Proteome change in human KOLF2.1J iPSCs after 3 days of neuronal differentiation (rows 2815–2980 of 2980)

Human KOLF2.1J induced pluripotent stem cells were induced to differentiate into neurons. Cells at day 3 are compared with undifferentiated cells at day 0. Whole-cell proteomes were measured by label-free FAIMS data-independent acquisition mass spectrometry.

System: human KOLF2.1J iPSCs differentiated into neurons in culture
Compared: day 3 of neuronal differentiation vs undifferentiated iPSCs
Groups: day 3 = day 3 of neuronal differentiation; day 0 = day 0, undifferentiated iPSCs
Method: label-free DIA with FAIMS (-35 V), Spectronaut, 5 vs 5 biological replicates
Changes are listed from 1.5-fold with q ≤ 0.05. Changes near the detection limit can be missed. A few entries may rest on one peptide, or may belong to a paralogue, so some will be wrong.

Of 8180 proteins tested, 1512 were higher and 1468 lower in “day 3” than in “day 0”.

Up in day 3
EPHX1 (Epoxide hydrolase 1); 1.6-fold, q=0.02
TIGAR (Fructose-2,6-bisphosphatase TIGAR); 1.6-fold, q=0.0001
PLEKHM2 (Pleckstrin homology domain-containing family M member 2); 1.6-fold, q=0.04
WDR26 (WD repeat-containing protein 26); 1.6-fold, q=1e-05
NAP1L5 (Nucleosome assembly protein 1-like 5); 1.6-fold, q=0.02
AASDHPPT (L-aminoadipate-semialdehyde dehydrogenase-phosphopantetheinyl transferase); 1.6-fold, q=0.0007
TUBGCP3 (Gamma-tubulin complex component 3); 1.6-fold, q=0.0002
PHF14 (PHD finger protein 14); 1.6-fold, q=0.0002
BRF1 (Transcription factor IIIB 90 kDa subunit); 1.6-fold, q=0.005
MMUT (Methylmalonyl-CoA mutase, mitochondrial); 1.6-fold, q=2e-05
TMEM131 (Transmembrane protein 131); 1.6-fold, q=0.001
ZNF316 (Zinc finger protein 316); 1.6-fold, q=0.001
HECTD3 (E3 ubiquitin-protein ligase HECTD3); 1.6-fold, q=0.0001
CCM2 (Cerebral cavernous malformations 2 protein); 1.6-fold, q=0.02
RING1 (E3 ubiquitin-protein ligase RING1); 1.6-fold, q=0.04
CRAT (Carnitine O-acetyltransferase); 1.6-fold, q=0.004
ZFP64 (Zinc finger protein 64); 1.6-fold, q=0.0001
GNAO1 (Guanine nucleotide-binding protein G(o) subunit alpha); 1.6-fold, q=0.02
DGKZ (Diacylglycerol kinase zeta); 1.6-fold, q=0.0007
DCAF16 (DDB1- and CUL4-associated factor 16); 1.6-fold, q=0.002
SNRNP27 (U4/U6.U5 small nuclear ribonucleoprotein 27 kDa protein); 1.6-fold, q=8e-05
FBXL12 (F-box/LRR-repeat protein 12); 1.6-fold, q=0.006
CEP97 (Centrosomal protein of 97 kDa); 1.6-fold, q=0.0009
BAZ2A (Bromodomain adjacent to zinc finger domain protein 2A); 1.6-fold, q=5e-05
PANK4 (4'-phosphopantetheine phosphatase); 1.6-fold, q=0.006
CCDC93 (Coiled-coil domain-containing protein 93); 1.6-fold, q=0.006
PPP2R5C (Serine/threonine-protein phosphatase 2A 56 kDa regulatory subunit gamma isoform); 1.6-fold, q=0.009
MED19 (Mediator of RNA polymerase II transcription subunit 19); 1.6-fold, q=0.03
UBA1 (Ubiquitin-like modifier-activating enzyme 1); 1.6-fold, q=2e-05
LCOR; 1.6-fold, q=0.0009
TYMS (Thymidylate synthase); 1.6-fold, q=0.002
PEPD (Xaa-Pro dipeptidase); 1.6-fold, q=0.003
PIGS (GPI-anchor transamidase component PIGS); 1.6-fold, q=0.0001
PPP6R2 (Protein phosphatase 6 regulatory subunit 2); 1.5-fold, q=0.01
CTCF (Transcriptional repressor CTCF); 1.5-fold, q=0.0001
KDM5C (Lysine-specific demethylase 5C); 1.5-fold, q=0.003
DCK (Deoxycytidine kinase); 1.5-fold, q=0.004
NUDT3 (Diphosphoinositol polyphosphate phosphohydrolase 1); 1.5-fold, q=3e-05
RO60 (RNA-binding protein RO60); 1.5-fold, q=0.005
RBM12B (RNA-binding protein 12B); 1.5-fold, q=8e-05
ADD2 (Beta-adducin); 1.5-fold, q=8e-06
MVB12A (Multivesicular body subunit 12A); 1.5-fold, q=5e-05
USE1 (Vesicle transport protein USE1); 1.5-fold, q=0.003
INTS7 (Integrator complex subunit 7); 1.5-fold, q=0.002
ESYT2 (Extended synaptotagmin-2); 1.5-fold, q=5e-05
RNF170 (E3 ubiquitin-protein ligase RNF170); 1.5-fold, q=0.0009
HDAC2 (Histone deacetylase 2); 1.5-fold, q=0.02
ALDH2 (Aldehyde dehydrogenase, mitochondrial); 1.5-fold, q=3e-05
SLC30A9 (Proton-coupled zinc antiporter SLC30A9, mitochondrial); 1.5-fold, q=6e-05
RAB3A (Ras-related protein Rab-3A); 1.5-fold, q=0.02
TRA2B (Transformer-2 protein homolog beta); 1.5-fold, q=0.01
SEC22B (Vesicle-trafficking protein SEC22b); 1.5-fold, q=6e-05
MFHAS1 (Malignant fibrous histiocytoma-amplified sequence 1); 1.5-fold, q=0.01
HTRA2 (Serine protease HTRA2, mitochondrial); 1.5-fold, q=0.03
FLYWCH2 (FLYWCH family member 2); 1.5-fold, q=0.03
FBXO45 (F-box/SPRY domain-containing protein 1); 1.5-fold, q=0.03
MED12L (Mediator of RNA polymerase II transcription subunit 12-like protein); 1.5-fold, q=0.02
ETFA (Electron transfer flavoprotein subunit alpha, mitochondrial); 1.5-fold, q=1e-05
ATP7B (Copper-transporting ATPase 2); 1.5-fold, q=0.003
SNAP29 (Synaptosomal-associated protein 29); 1.5-fold, q=0.008
PIGN (GPI ethanolamine phosphate transferase 1); 1.5-fold, q=0.03
CA3 (Carbonic anhydrase 3); 1.5-fold, q=0.02
LSM6 (U6 snRNA-associated Sm-like protein LSm6); 1.5-fold, q=0.02
VDAC2 (Non-selective voltage-gated ion channel VDAC2); 1.5-fold, q=4e-05
TADA2A (Transcriptional adapter 2-alpha); 1.5-fold, q=0.01
KMT2C (Histone-lysine N-methyltransferase 2C); 1.5-fold, q=0.03
WIZ (WIZ zinc finger); 1.5-fold, q=0.001
TBCEL (Tubulin-specific chaperone cofactor E-like protein); 1.5-fold, q=0.0002
RSPRY1 (RING finger and SPRY domain-containing protein 1); 1.5-fold, q=0.004
PDP1 ([Pyruvate dehydrogenase [acetyl-transferring]]-phosphatase 1, mitochondrial); 1.5-fold, q=0.01
SERINC1 (Serine incorporator 1); 1.5-fold, q=0.0003
MOB2 (MOB kinase activator 2); 1.5-fold, q=0.02
LIN9 (Protein lin-9 homolog); 1.5-fold, q=6e-05
BPNT1 (3'(2'),5'-bisphosphate nucleotidase 1); 1.5-fold, q=0.005
RGP1 (RAB6A-GEF complex partner protein 2); 1.5-fold, q=0.005
TTC14 (Tetratricopeptide repeat protein 14); 1.5-fold, q=0.0009
PLCL2 (Inactive phospholipase C-like protein 2); 1.5-fold, q=0.0005
TAF6L (TAF6-like RNA polymerase II p300/CBP-associated factor-associated factor 65 kDa subunit 6L); 1.5-fold, q=0.009
GNB1 (Guanine nucleotide-binding protein G(I)/G(S)/G(T) subunit beta-1); 1.5-fold, q=0.007
PARVA (Alpha-parvin); 1.5-fold, q=3e-05
CLIP2 (CAP-Gly domain-containing linker protein 2); 1.5-fold, q=0.004
CEBPE (CCAAT/enhancer-binding protein epsilon); 1.5-fold, q=0.008
NRAS (GTPase NRas); 1.5-fold, q=0.01
ZFP62 (Zinc finger protein 62 homolog); 1.5-fold, q=0.01
PCNX3 (Pecanex-like protein 3); 1.5-fold, q=0.04
CTPS1 (CTP synthase 1); 1.5-fold, q=0.002
FSCN1 (Fascin); 1.5-fold, q=0.0007
CDKN2AIP (CDKN2A-interacting protein); 1.5-fold, q=0.0002
DARS2 (Aspartate--tRNA ligase, mitochondrial); 1.5-fold, q=0.0004
GNA11 (Guanine nucleotide-binding protein subunit alpha-11); 1.5-fold, q=2e-05
ACSS3 (Acyl-CoA synthetase short-chain family member 3, mitochondrial); 1.5-fold, q=0.002
CORO1A (Coronin-1A); 1.5-fold, q=0.003
CDC42BPB (Serine/threonine-protein kinase MRCK beta); 1.5-fold, q=0.0001
HNRNPA0 (Heterogeneous nuclear ribonucleoprotein A0); 1.5-fold, q=0.05
PYGO2 (Pygopus homolog 2); 1.5-fold, q=0.04
JUND (Transcription factor JunD); 1.5-fold, q=0.005
PRKAA2 (5'-AMP-activated protein kinase catalytic subunit alpha-2); 1.5-fold, q=0.03
HS2ST1 (Heparan sulfate 2-O-sulfotransferase 1); 1.5-fold, q=0.0001
GARRE1 (Granule associated Rac and RHOG effector protein 1); 1.5-fold, q=0.001
BCKDHA (2-oxoisovalerate dehydrogenase subunit alpha, mitochondrial); 1.5-fold, q=3e-05
TOP1 (DNA topoisomerase 1); 1.5-fold, q=3e-05
CNOT6 (CCR4-NOT transcription complex subunit 6); 1.5-fold, q=0.03
SLC25A46 (Mitochondrial outer membrane protein SLC25A46); 1.5-fold, q=0.03
BAG1 (BAG family molecular chaperone regulator 1); 1.5-fold, q=0.01
SRSF8 (Serine/arginine-rich splicing factor 8); 1.5-fold, q=0.0002

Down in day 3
SH3BGRL (Adapter SH3BGRL); 1.5-fold, q=0.05
EIF4A1 (Eukaryotic initiation factor 4A-I); 1.5-fold, q=3e-05
PER1 (Period circadian protein homolog 1); 1.5-fold, q=0.04
HSPA9 (Stress-70 protein, mitochondrial); 1.5-fold, q=0.0005
RPS20 (Small ribosomal subunit protein uS10); 1.5-fold, q=9e-05
YTHDC2 (3'-5' RNA helicase YTHDC2); 1.5-fold, q=0.0001
CEBPB (CCAAT/enhancer-binding protein beta); 1.5-fold, q=0.006
EPG5 (Ectopic P granules protein 5 homolog); 1.5-fold, q=0.004
PSME3 (Proteasome activator complex subunit 3); 1.5-fold, q=3e-05
CNPY2 (Protein canopy homolog 2); 1.5-fold, q=0.001
CWC27 (Spliceosome-associated protein CWC27 homolog); 1.5-fold, q=0.004
TCEAL4 (Transcription elongation factor A protein-like 4); 1.5-fold, q=0.02
TXNDC5 (Thioredoxin domain-containing protein 5); 1.5-fold, q=8e-06
IQCB1 (IQ calmodulin-binding motif-containing protein 1); 1.5-fold, q=0.02
GIPC1 (PDZ domain-containing protein GIPC1); 1.5-fold, q=0.0003
POLR1A (DNA-directed RNA polymerase I subunit RPA1); 1.5-fold, q=4e-05
NAA25 (N-alpha-acetyltransferase 25, NatB auxiliary subunit); 1.5-fold, q=0.0002
TRIM28 (Transcription intermediary factor 1-beta); 1.5-fold, q=0.0002
OGFOD1 (Prolyl 3-hydroxylase OGFOD1); 1.5-fold, q=8e-05
QPCTL (Glutaminyl-peptide cyclotransferase-like protein); 1.5-fold, q=0.004
RPAP1 (RNA polymerase II-associated protein 1); 1.5-fold, q=0.0006
MMP15 (Matrix metalloproteinase-15); 1.5-fold, q=0.008
ATXN2L (Ataxin-2-like protein); 1.5-fold, q=0.0008
RUFY1 (RUN and FYVE domain-containing protein 1); 1.5-fold, q=7e-05
ARID3B (AT-rich interactive domain-containing protein 3B); 1.5-fold, q=3e-05
AURKB (Aurora kinase B); 1.5-fold, q=2e-05
ICE2 (Little elongation complex subunit 2); 1.5-fold, q=0.003
POLR1E (DNA-directed RNA polymerase I subunit RPA49); 1.5-fold, q=7e-06
ESYT1 (Extended synaptotagmin-1); 1.5-fold, q=2e-05
UBE3D (E3 ubiquitin-protein ligase E3D); 1.5-fold, q=0.003
LRIG2 (Leucine-rich repeats and immunoglobulin-like domains protein 2); 1.5-fold, q=0.009
ZC4H2 (Zinc finger C4H2 domain-containing protein); 1.5-fold, q=0.03
RPS3A (Small ribosomal subunit protein eS1); 1.5-fold, q=0.0001
C8orf88 (Uncharacterized protein C8orf88); 1.5-fold, q=0.01
WDR77 (Methylosome protein WDR77); 1.5-fold, q=4e-06
BCL7C (B-cell CLL/lymphoma 7 protein family member C); 1.5-fold, q=0.03
RPL5 (Large ribosomal subunit protein uL18); 1.5-fold, q=0.0004
PDCD2 (Programmed cell death protein 2); 1.5-fold, q=0.03
FAR1 (Fatty acyl-CoA reductase 1); 1.5-fold, q=0.0001
ECT2 (Protein ECT2); 1.5-fold, q=0.001
TBC1D1 (TBC1 domain family member 1); 1.5-fold, q=0.03
IPO5 (Importin-5); 1.5-fold, q=3e-05
ACAT2 (Acetyl-CoA acetyltransferase, cytosolic); 1.5-fold, q=0.007
SUOX (Sulfite oxidase, mitochondrial); 1.5-fold, q=1e-05
PFAS (Phosphoribosylformylglycinamidine synthase); 1.5-fold, q=0.0001
SUMO1 (Small ubiquitin-related modifier 1); 1.5-fold, q=0.0003
PABPC4 (Polyadenylate-binding protein 4); 1.5-fold, q=0.001
TGS1 (Trimethylguanosine synthase); 1.5-fold, q=0.003
P4HTM (Transmembrane prolyl 4-hydroxylase); 1.5-fold, q=0.04
RPS3 (Small ribosomal subunit protein uS3); 1.5-fold, q=2e-05
GPBP1L1 (Vasculin-like protein 1); 1.5-fold, q=0.0005
TRMT13 (tRNA:m(4)X modification enzyme TRM13 homolog); 1.5-fold, q=0.003
PRDX6 (Peroxiredoxin-6); 1.5-fold, q=0.002
QKI (KH domain-containing RNA-binding protein QKI); 1.5-fold, q=0.01
NFYB (Nuclear transcription factor Y subunit beta); 1.5-fold, q=0.03
JPT2 (Jupiter microtubule associated homolog 2); 1.5-fold, q=0.009
NLE1 (Notchless protein homolog 1); 1.5-fold, q=0.001
DNAJA2 (DnaJ homolog subfamily A member 2); 1.5-fold, q=0.02
CAPN1 (Calpain-1 catalytic subunit); 1.5-fold, q=0.003
STUB1 (E3 ubiquitin-protein ligase CHIP); 1.5-fold, q=0.007
CCN2 (CCN family member 2); 1.5-fold, q=0.002